## Central metabolites in Synechococcus elongatus PCC 11801 grown under continuous light

Synechococcus elongatus PCC 11801 is a fast-growing cyanobacterium studied as a host for producing biofuels. Here the cells were grown photoautotrophically under constant illumination of 600 µmol photons m-2 s-1. Polar metabolites were extracted with methanol, chloroform and water, then measured by liquid chromatography-mass spectrometry in negative ion mode against a fully 13C-labelled extract of the same strain.

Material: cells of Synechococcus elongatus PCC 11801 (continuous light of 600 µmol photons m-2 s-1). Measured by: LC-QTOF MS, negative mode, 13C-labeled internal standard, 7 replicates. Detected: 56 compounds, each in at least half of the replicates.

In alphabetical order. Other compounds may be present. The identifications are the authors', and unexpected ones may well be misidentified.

* 3-Phosphoglyceric acid
* 6-Phosphogluconic acid
* Acetyl-CoA
* ADP
* ADP-glucose
* ADP-ribose 1,2-cyclic phosphate
* Alanine
* AMP
* Aspartic acid
* ATP
* CDP
* CMP
* dTDP-rhamnose
* dTMP
* Fructose 1,6-bisphosphate
* Fructose 6-phosphate
* Gamma-aminobutyric acid
* gamma-Glutamylalanine
* gamma-Glutamylglutamic acid
* gamma-Glutamylisoleucine
* gamma-Glutamylleucine
* gamma-Glutamylmethionine
* gamma-Glutamylphenylalanine
* gamma-Glutamyltryptophan
* gamma-Glutamyltyrosine
* gamma-Glutamylvaline
* GDP
* GDP-fucose
* GDP-mannose
* Glucose 6-phosphate
* Glutamic acid
* Glutamine
* Glutathione disulfide
* Glycerol 3-phosphate
* GMP
* GTP
* IMP
* N-Acetylglucosamine 6-phosphate
* N-Acetylglutamic acid
* NAD+ or UDP-xylose
* NADP+
* Phosphoenolpyruvic acid
* Pyroglutamic acid
* Ribulose 1,5-bisphosphate
* Sedoheptulose 1,7-bisphosphate
* Sedoheptulose 7-phosphate
* Succinic acid
* Sucrose
* Sucrose 6-phosphate
* UDP
* UDP-glucose
* UDP-glucuronic acid
* UDP-N-acetylglucosamine
* UMP
* UTP
* Xanthosine monophosphate

The panel is targeted: it covers Calvin cycle and glycolytic sugar phosphates, nucleotides, nucleotide sugars, amino acids and a series of gamma-glutamyl dipeptides. One feature could not be told apart from its isobar and is reported as either NAD+ or UDP-xylose.